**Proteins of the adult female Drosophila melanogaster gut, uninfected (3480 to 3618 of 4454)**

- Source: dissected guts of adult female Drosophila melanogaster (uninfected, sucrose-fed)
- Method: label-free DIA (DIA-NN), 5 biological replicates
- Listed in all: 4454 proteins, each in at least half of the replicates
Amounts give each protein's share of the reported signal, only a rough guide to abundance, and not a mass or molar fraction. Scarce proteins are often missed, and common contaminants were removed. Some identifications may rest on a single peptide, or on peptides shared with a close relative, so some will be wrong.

Gene	Description	Amount (ppm)	Seen in
TBCB	Tubulin-binding cofactor B	14	5/5
Nepl19	Neprilysin-like 19	14	5/5
Dmel\CG17219	Histidine protein methyltransferase 1 homolog	14	4/5
mats	MOB kinase activator-like 1	14	5/5
Dgp-1	Dgp-1, isoform A	14	5/5
CG6693	J domain-containing protein CG6693	14	5/5
fws	Conserved oligomeric Golgi complex subunit 5	14	5/5
Ttd14	TRPL translocation defect protein 14	14	5/5
lola	Longitudinals lacking protein, isoforms F/I/K/T	14	5/5
Ser8	trypsin	14	5/5
Bcs1	Mitochondrial chaperone BCS1	14	5/5
Dmel\CG1674	Uncharacterized protein, isoform L	14	5/5
Gmppa	Mannose-1-phosphate guanylyltransferase regulatory subunit alpha	14	5/5
Ns3	Large subunit GTPase 1 homolog	14	5/5
Dmel\CG10914	RE23670p	14	5/5
Ipp	Inositol polyphosphate 1-phosphatase	14	5/5
PIG-B	GPI mannosyltransferase 3	14	5/5
PhLP3	Phosducin-like protein 3	14	5/5
Enoph	Enolase-phosphatase E1	14	5/5
bocks	LEM domain-containing protein Bocksbeutel	14	4/5
RyR	Ryanodine receptor	14	5/5
Dmel\CG10286	GH12023p	14	5/5
Tsp42El	Tetraspanin	14	5/5
Cka	Connector of kinase to AP-1, isoform E	14	5/5
BcDNA:GH19585	GH19585p	14	3/5
Hsp26	Heat shock protein 26	14	3/5
Spf30	Survival of motor neuron-related-splicing factor 30	14	5/5
Dmel\CG16812	LD36945p	14	5/5
axed	Axundead, isoform F	14	4/5
ari-1	E3 ubiquitin-protein ligase ariadne-1	14	5/5
Dmel\CG6972	Uncharacterized protein, isoform B	14	5/5
RanBPM	Ran-binding proteins 9/10 homolog	14	5/5
goe	Protein gone early	14	5/5
SKI3	LP07472p	14	5/5
sigmar	Protein salivary glands marred	14	5/5
Cpr49Ab	Cuticular protein 49Ab	14	4/5
Nedd8	Ubiquitin-like protein NEDD8	14	5/5
CG10162	Tr-type G domain-containing protein	14	5/5
CG40146	RE48874p	14	4/5
Trl	Transcription activator GAGA	14	5/5
Su(dx)	E3 ubiquitin-protein ligase Su(dx)	14	5/5
Dmel\CG17928	Cytochrome b5-related protein	14	4/5
Arl6IP1	ADP-ribosylation factor-like protein 6-interacting protein 1	14	4/5
Dmel\CG10559	CHK domain-containing protein	14	4/5
Cpes	Ceramide phosphoethanolamine synthase	14	5/5
Sip1	GH04176p	14	5/5
Dmel\CG1105	LD44267p	14	5/5
CG7137	Ribosomal RNA-processing protein 8	14	5/5
DIP1	DISCO interacting protein 1, isoform D	14	5/5
Rsf1	RNA-binding protein Rsf1	14	5/5
Dmel\CG18746	FI07222p	14	5/5
RfC38	Replication factor C 38kD subunit, isoform A	14	5/5
Thg	Probable tRNA(His) guanylyltransferase	14	5/5
Dmel\CG43346	LD39232p2	14	5/5
tank	IP13216p	14	5/5
CG12604	Uncharacterized protein, isoform D	14	5/5
Mbs	Myosin binding subunit, isoform O	14	5/5
par-6	LD29223p	14	4/5
MetRS-m	Methionine--tRNA ligase, mitochondrial	14	5/5
Dmel\CG4332	Lipid scramblase CLPTM1L	14	5/5
Mettl2	tRNA N(3)-methylcytidine methyltransferase Mettl2	14	5/5
Taf4	Transcription initiation factor TFIID subunit 4	14	5/5
Rcd-1	CCR4-NOT transcription complex subunit 9	14	5/5
Sec71	LD29171p	13	5/5
Elmod	LD01482p	13	5/5
anon-35Fc	Transmembrane protein 147	13	5/5
Nup93-2	Nuclear pore protein	13	5/5
CG3149	Man(5)GlcNAc(2)-PP-dolichol translocation protein RFT1	13	5/5
Dmel\CG2608	LD19544p	13	5/5
Madm	Nuclear receptor-binding protein homolog	13	5/5
Nepl11	GH23891p	13	5/5
Dmel\CG8607	Uncharacterized protein	13	5/5
EMC5	Membrane magnesium transporter	13	4/5
Tbc1d22	LD44506p	13	4/5
cg5800	RNA helicase	13	5/5
fok	Fledgling of Klp38B, isoform A	13	5/5
Surf1	SURF1-like protein	13	5/5
Dmel\CG2186	Uncharacterized protein, isoform C	13	4/5
LTV1	Protein LTV1 homolog	13	5/5
Cyp311a1	Probable cytochrome P450 311a1	13	5/5
ClC-c	Chloride channel protein	13	5/5
norpA	1-phosphatidylinositol 4,5-bisphosphate phosphodiesterase	13	5/5
mRRF2	Ribosome-releasing factor 2, mitochondrial	13	5/5
Src64B	Tyrosine-protein kinase Src64B	13	5/5
Dmel\CG34301	GEO11065p1	13	5/5
Dmel\CG10898	LD28119p	13	5/5
Mob4	MOB kinase activator-like 4	13	5/5
Arp10	Actin-related protein 10, isoform A	13	5/5
Nmda1	GH11283p	13	5/5
Dmel\CG9175	FI09914p	13	5/5
Dmel\CG5828	4'-phosphopantetheine phosphatase	13	5/5
MCU	Calcium uniporter protein, mitochondrial	13	5/5
Spn77Bc	GH21475p	13	3/5
CG13512	GEO12575p1	13	5/5
Slc25A46a	GH15472p	13	5/5
LD30049	LD30049p	13	5/5
Mal-A5	Alpha-glucosidase	13	5/5
mRpS4	U3 small nucleolar ribonucleoprotein protein IMP3	13	5/5
Sara	Zinc finger FYVE domain-containing protein	13	5/5
CG4666	Protein THEM6	13	5/5
CG5543	Gastrulation defective protein 1 homolog	13	4/5
mip40	LD06557p	13	3/5
ZnT41F	LD05335p	13	5/5
Dmel\CG5886	GH01188p	13	5/5
GlyT	Transporter	13	5/5
TyrRS-m	Tyrosine--tRNA ligase, mitochondrial	13	5/5
Lac	Lachesin	13	4/5
Dmel\CG15279	Transporter	13	5/5
MESR3	Misexpression suppressor of ras 3, isoform B	13	5/5
Alsin2	Putative RNA-binding protein Alsin2	13	5/5
sl	1-phosphatidylinositol 4,5-bisphosphate phosphodiesterase gamma	13	5/5
PH4alphaPV	Procollagen-proline 4-dioxygenase	13	5/5
Ccdc6	LD23434p	13	5/5
Hlc	RNA helicase	13	5/5
Idgf3	Chitinase-like protein Idgf3	13	5/5
ste14	Protein-S-isoprenylcysteine O-methyltransferase	13	5/5
DmNAT5	Transporter	13	5/5
atms	RNA polymerase II-associated factor 1 homolog	13	5/5
Pus10	Putative tRNA pseudouridine synthase Pus10	13	5/5
cue	Protein cueball	13	5/5
Dhx15	ATP-dependent RNA helicase DHX15 homolog	13	5/5
Wwox	WW domain-containing oxidoreductase	13	5/5
noi	Splicing factor 3A subunit 3	13	5/5
Rab39	FI07418p	13	5/5
Fbl6	F-box and leucine-rich repeat protein 6, isoform A	13	5/5
CoRest	REST corepressor	13	5/5
C1GalTA	Glycoprotein-N-acetylgalactosamine 3-beta-galactosyltransferase 1	13	5/5
Dmc1	Uncharacterized protein, isoform A	13	5/5
Tsp96F	Tetraspanin	13	5/5
Spn38F	Serpin 38F, isoform A	13	5/5
Acbp4	Acyl-CoA binding protein 4	13	5/5
Dmel\CG5577	GH10306p	13	5/5
anon-EST:fe2A9	Uncharacterized protein, isoform A	13	5/5
Ythdf	YTH domain-containing family protein	13	5/5
Ptx1	Pituitary homeobox homolog Ptx1	13	5/5
Rbf	Retinoblastoma family protein	13	5/5
Dmel\CG6984	Enoyl-CoA hydratase domain-containing protein 3, mitochondrial	13	5/5
Spn88Ea	Serine protease inhibitor 88Ea	13	5/5
CG12096	26S proteasome non-ATPase regulatory subunit 5	13	5/5